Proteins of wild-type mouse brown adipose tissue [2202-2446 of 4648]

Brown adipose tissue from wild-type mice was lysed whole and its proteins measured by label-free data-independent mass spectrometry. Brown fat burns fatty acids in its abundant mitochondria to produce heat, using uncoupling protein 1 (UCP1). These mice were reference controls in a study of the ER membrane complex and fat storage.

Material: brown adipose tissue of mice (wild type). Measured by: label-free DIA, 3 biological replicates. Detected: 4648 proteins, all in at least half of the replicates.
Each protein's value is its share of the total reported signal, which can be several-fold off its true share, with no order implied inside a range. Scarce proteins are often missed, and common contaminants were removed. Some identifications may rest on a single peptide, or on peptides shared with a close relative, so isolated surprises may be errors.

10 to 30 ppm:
* Aasdhppt (L-aminoadipate-semialdehyde dehydrogenase-phosphopantetheinyl transferase)
* Abcb7 (Iron-sulfur clusters transporter ABCB7, mitochondrial)
* Ablim3 (Actin-binding LIM protein 3)
* Abracl (Costars family protein ABRACL)
* Acbd3 (Golgi resident protein GCP60)
* Actn2 (Alpha-actinin-2)
* Adam10 (Disintegrin and metalloproteinase domain-containing protein 10)
* Adprs (ADP-ribosylhydrolase ARH3)
* Aimp2 (Aminoacyl tRNA synthase complex-interacting multifunctional protein 2)
* Ampd2 (AMP deaminase 2)
* Aox1 (Aldehyde oxidase 1)
* Aqr (RNA helicase aquarius)
* Arglu1 (Arginine and glutamate-rich protein 1)
* Arhgap17 (Rho GTPase-activating protein 17)
* Arhgdib (Rho GDP-dissociation inhibitor 2)
* Arl3 (ADP-ribosylation factor-like protein 3)
* Armc10 (Armadillo repeat-containing protein 10)
* Atg3 (Ubiquitin-like-conjugating enzyme ATG3)
* Atp2b1/Atp2b4 (Plasma membrane calcium-transporting ATPase 1)
* Atp5if1 (ATPase inhibitor, mitochondrial)
* Atp6v0c (V-type proton ATPase 16 kDa proteolipid subunit c)
* Atp6v1c1 (V-type proton ATPase subunit C 1)
* Atp6v1g1 (V-type proton ATPase subunit G 1)
* Aurkaip1 (Small ribosomal subunit protein mS38)
* Azgp1 (Zinc-alpha-2-glycoprotein)
* Bag3 (BAG family molecular chaperone regulator 3)
* Bak1 (Bcl-2 homologous antagonist/killer)
* Bhmt (Betaine--homocysteine S-methyltransferase 1)
* Bola1 (BolA-like protein 1)
* Bola3 (BolA-like protein 3)
* Bri3bp (BRI3-binding protein)
* Btd (Biotinidase)
* Btf3 (Transcription factor BTF3)
* C9 (Complement component C9)
* Ca13 (Carbonic anhydrase 13)
* Cars2 (Probable cysteine--tRNA ligase, mitochondrial)
* Cbr3 (Carbonyl reductase [NADPH] 3)
* Ccdc47 (PAT complex subunit CCDC47)
* Cd2ap (CD2-associated protein)
* Cdv3 (Protein CDV3)
* Celf2 (CUGBP Elav-like family member 2)
* Cfb (Complement factor B)
* Cfi (Complement factor I)
* Chchd7 (Coiled-coil-helix-coiled-coil-helix domain-containing protein 7)
* Chd4 (Chromodomain-helicase-DNA-binding protein 4)
* Chkb (Choline/ethanolamine kinase)
* Chmp2a (Charged multivesicular body protein 2a)
* Clta (Clathrin light chain A)
* Cmc2 (COX assembly mitochondrial protein 2 homolog)
* Cnn3 (Calponin-3)
* Copz1 (Coatomer subunit zeta-1)
* Coro1a (Coronin-1A)
* Coro7 (Coronin-7)
* Cryl1 (Lambda-crystallin homolog)
* Cul2 (Cullin-2)
* Cxadr (Coxsackievirus and adenovirus receptor homolog)
* Cygb (Cytoglobin)
* Cyp2d11 (Cytochrome P450 2D11)
* Cyp4b1 (Cytochrome P450 4B1)
* D2hgdh (D-2-hydroxyglutarate dehydrogenase, mitochondrial)
* Dars2 (Aspartate--tRNA ligase, mitochondrial)
* Dcaf8 (DDB1- and CUL4-associated factor 8)
* Dcps (m7GpppX diphosphatase)
* Dctn4 (Dynactin subunit 4)
* Decr2 (Peroxisomal 2,4-dienoyl-CoA reductase [(3E)-enoyl-CoA-producing])
* Dennd4c (DENN domain-containing protein 4C)
* Dmtn (Dematin)
* Dnajb4/Dnajb1 (DnaJ homolog subfamily B member 4)
* Dnajb6 (DnaJ homolog subfamily B member 6)
* Dnajc15 (DnaJ homolog subfamily C member 15)
* Dnajc3 (DnaJ homolog subfamily C member 3)
* Dnlz (DNL-type zinc finger protein)
* Dpyd (Dihydropyrimidine dehydrogenase [NADP(+)])
* Drap1 (Dr1-associated corepressor)
* Dync1i2 (Cytoplasmic dynein 1 intermediate chain 2)
* Dync1li2 (Cytoplasmic dynein 1 light intermediate chain 2)
* Ecpas (Proteasome adapter and scaffold protein ECM29)
* Eea1 (Early endosome antigen 1)
* Efnb1 (Ephrin-B1)
* Eif2s3y (Eukaryotic translation initiation factor 2 subunit 3, Y-linked)
* Emc6 (ER membrane protein complex subunit 6)
* Enpep (Glutamyl aminopeptidase)
* Enpp4 (Bis(5'-adenosyl)-triphosphatase enpp4)
* Esyt2 (Extended synaptotagmin-2)
* Fam234a (Protein FAM234A)
* Fam98a (Protein FAM98A)
* Fam98b (Protein FAM98B)
* Fhit (Bis(5'-adenosyl)-triphosphatase)
* Flot1 (Flotillin-1)
* Flot2 (Flotillin-2)
* Fn3k (Fructosamine-3-kinase)
* Galk1 (Galactokinase)
* Gar1 (H/ACA ribonucleoprotein complex subunit 1)
* Gatb (Glutamyl-tRNA(Gln) amidotransferase subunit B, mitochondrial)
* Gba1 (Lysosomal acid glucosylceramidase)
* Gde1 (Glycerophosphodiester phosphodiesterase 1)
* Gng12 (Guanine nucleotide-binding protein G(I)/G(S)/G(O) subunit gamma-12)
* Gnpda1 (Glucosamine-6-phosphate deaminase 1)
* Gphn (Gephyrin)
* Gsta3 (Glutathione S-transferase A3)
* Hck/Lyn/Yes1 (Tyrosine-protein kinase HCK)
* Hmbs (Porphobilinogen deaminase)
* Hmga1 (High mobility group protein HMG-I/HMG-Y)
* Hnrnpul1 (Heterogeneous nuclear ribonucleoprotein U-like protein 1)
* Hpcal1 (Hippocalcin-like protein 1)
* Hprt1 (Hypoxanthine-guanine phosphoribosyltransferase)
* Igfbp7 (Insulin-like growth factor-binding protein 7)
* Ilvbl (2-hydroxyacyl-CoA lyase 2)
* Irgm1 (Immunity-related GTPase family M protein 1)
* Ist1 (IST1 homolog)
* Itprid2 (Protein ITPRID2)
* Kank2 (KN motif and ankyrin repeat domain-containing protein 2)
* Kdsr (3-ketodihydrosphingosine reductase)
* Khdrbs3 (KH domain-containing, RNA-binding, signal transduction-associated protein 3)
* Kpna1 (Importin subunit alpha-5)
* Lama5 (Laminin subunit alpha-5)
* Lancl1 (Glutathione S-transferase LANCL1)
* Lancl2 (LanC-like protein 2)
* Lrpap1 (Alpha-2-macroglobulin receptor-associated protein)
* Luc7l2 (Putative RNA-binding protein Luc7-like 2)
* Man2c1 (Alpha-mannosidase 2C1)
* Mb (Myoglobin)
* Mcrip2 (MAPK regulated corepressor interacting protein 2)
* Mesd (LRP chaperone MESD)
* Metap2 (Methionine aminopeptidase 2)
* Mfn1 (Mitofusin-1)
* Mme (Neprilysin)
* Mob4 (MOB-like protein phocein)
* Mri1 (Methylthioribose-1-phosphate isomerase)
* Mrpl20 (Large ribosomal subunit protein bL20m)
* Mrpl30 (Large ribosomal subunit protein uL30m)
* Mrpl32 (Large ribosomal subunit protein bL32m)
* Mrps12 (Small ribosomal subunit protein uS12m)
* Mrps18c (Small ribosomal subunit protein bS18m)
* Mrs2 (Magnesium transporter MRS2 homolog, mitochondrial)
* Mta2 (Metastasis-associated protein MTA2)
* Naa15 (N-alpha-acetyltransferase 15, NatA auxiliary subunit)
* Naga (Alpha-N-acetylgalactosaminidase)
* Napepld (N-acyl-phosphatidylethanolamine-hydrolyzing phospholipase D)
* Napg (Gamma-soluble NSF attachment protein)
* Nat8l (N-acetylaspartate synthetase)
* Nckap1 (Nck-associated protein 1)
* Ndufaf5 (Arginine-hydroxylase NDUFAF5, mitochondrial)
* Nfix (Nuclear factor 1 X-type)
* Nipsnap1 (Protein NipSnap homolog 1)
* Nipsnap3b (Protein NipSnap homolog 3B)
* Nisch (Nischarin)
* Nploc4 (Nuclear protein localization protein 4 homolog)
* Nudt12 (NAD-capped RNA hydrolase NUDT12)
* Ormdl3/Ormdl2 (ORM1-like protein 3)
* P01631 (Ig kappa chain V-II region 26-10)
* Palm (Paralemmin-1)
* Pcna (Proliferating cell nuclear antigen)
* Pdcd10 (Programmed cell death protein 10)
* Pde3b (cGMP-inhibited 3',5'-cyclic phosphodiesterase 3B)
* Pdlim3 (PDZ and LIM domain protein 3)
* Pdlim7 (PDZ and LIM domain protein 7)
* Pfas (Phosphoribosylformylglycinamidine synthase)
* Pfkfb1 (6-phosphofructo-2-kinase/fructose-2,6-bisphosphatase 1)
* Phgdh (D-3-phosphoglycerate dehydrogenase)
* Pklr (Pyruvate kinase PKLR)
* Plcb3 (1-phosphatidylinositol 4,5-bisphosphate phosphodiesterase beta-3)
* Plcd1 (1-phosphatidylinositol 4,5-bisphosphate phosphodiesterase delta-1)
* Plpp3 (Phospholipid phosphatase 3)
* Pmvk (Phosphomevalonate kinase)
* Ppp2r1b (Serine/threonine-protein phosphatase 2A 65 kDa regulatory subunit A beta isoform)
* Ppt1 (Palmitoyl-protein thioesterase 1)
* Ppt2 (Lysosomal thioesterase PPT2)
* Prkaa2 (5'-AMP-activated protein kinase catalytic subunit alpha-2)
* Prkab1 (5'-AMP-activated protein kinase subunit beta-1)
* Prkar1a (cAMP-dependent protein kinase type I-alpha regulatory subunit)
* Prmt5 (Protein arginine N-methyltransferase 5)
* Prpsap1 (Phosphoribosyl pyrophosphate synthase-associated protein 1)
* Prpsap2/Prpsap1 (Phosphoribosyl pyrophosphate synthase-associated protein 2)
* Prxl2b (Prostamide/prostaglandin F synthase)
* Psmb10 (Proteasome subunit beta type-10)
* Ptcd2 (Pentatricopeptide repeat-containing protein 2, mitochondrial)
* Ptdss1 (Phosphatidylserine synthase 1)
* Ptdss2 (Phosphatidylserine synthase 2)
* Ptp4a2/Ptp4a1 (Protein tyrosine phosphatase type IVA 2)
* Puf60 (Poly(U)-binding-splicing factor PUF60)
* Rabggta (Geranylgeranyl transferase type-2 subunit alpha)
* Rap1gds1 (Rap1 GTPase-GDP dissociation stimulator 1)
* Rbbp7 (Histone-binding protein RBBP7)
* Rbm8a (RNA-binding protein 8A)
* Rbpms (RNA-binding protein with multiple splicing)
* Rbx1 (E3 ubiquitin-protein ligase RBX1)
* Rcc1 (Regulator of chromosome condensation)
* Rexo2 (Oligoribonuclease, mitochondrial)
* Rock1/Rock2 (Rho-associated protein kinase 1)
* Rpl37 (Large ribosomal subunit protein eL37)
* RtcA (RNA 3'-terminal phosphate cyclase)
* RTRAF (RNA transcription, translation and transport factor protein)
* S100a6 (Protein S100-A6)
* Scamp3 (Secretory carrier-associated membrane protein 3)
* Sdcbp (Syntenin-1)
* Selenoo (Protein adenylyltransferase SelO, mitochondrial)
* Selenot (Thioredoxin reductase-like selenoprotein T)
* Septin10 (Septin-10)
* Serpina1c (Alpha-1-antitrypsin 1-3)
* Slfn5 (Schlafen family member 5)
* Smarcb1 (SWI/SNF-related matrix-associated actin-dependent regulator of chromatin subfamily B member 1)
* Snta1/Sntb2/Sntb1 (Alpha-1-syntrophin)
* Snx12 (Sorting nexin-12)
* Snx27 (Sorting nexin-27)
* Sorcs2 (VPS10 domain-containing receptor SorCS2)
* Sord (Sorbitol dehydrogenase)
* Sparc (SPARC)
* Srl (Sarcalumenin)
* Srp14 (Signal recognition particle 14 kDa protein)
* Srp54 (Signal recognition particle subunit SRP54)
* Steap3 (Metalloreductase STEAP3)
* Stxbp3 (Syntaxin-binding protein 3)
* Tacc1 (Transforming acidic coiled-coil-containing protein 1)
* Tbc1d13 (TBC1 domain family member 13)
* Tbc1d4 (TBC1 domain family member 4)
* Tcea1 (Transcription elongation factor A protein 1)
* Tecpr1 (Tectonin beta-propeller repeat-containing protein 1)
* Thy1 (Thy-1 membrane glycoprotein)
* Tmem167a (Protein kish-A)
* Tmem223 (Transmembrane protein 223)
* Tmem38b (Trimeric intracellular cation channel type B)
* Tpd52 (Tumor protein D52)
* Tpmt (Thiopurine S-methyltransferase)
* Tppp (Tubulin polymerization-promoting protein)
* Triobp (TRIO and F-actin-binding protein)
* Trmu (Mitochondrial tRNA-specific 2-thiouridylase 1)
* Tstd3 (Thiosulfate sulfurtransferase/rhodanese-like domain-containing protein 3)
* Ube3a (Ubiquitin-protein ligase E3A)
* Ubr4 (E3 ubiquitin-protein ligase UBR4)
* Ubxn1 (UBX domain-containing protein 1)
* Uchl5 (Ubiquitin carboxyl-terminal hydrolase isozyme L5)
* Uqcc3 (Ubiquinol-cytochrome-c reductase complex assembly factor 3)
* Usp10 (Ubiquitin carboxyl-terminal hydrolase 10)
* Vac14 (Protein VAC14 homolog)
* Vars2 (Valine--tRNA ligase, mitochondrial)
* Vldlr (Very low-density lipoprotein receptor)
* Vps4a (Vacuolar protein sorting-associated protein 4A)
* Wasf2 (Actin-binding protein WASF2)
* Wipi2 (WD repeat domain phosphoinositide-interacting protein 2)
* Xpnpep1 (Xaa-Pro aminopeptidase 1)
* Yes1 (Tyrosine-protein kinase Yes)
* Ythdf3/Ythdf2 (YTH domain-containing family protein 3)
* Znf207 (BUB3-interacting and GLEBS motif-containing protein ZNF207)
* Znf521 (Zinc finger protein 521)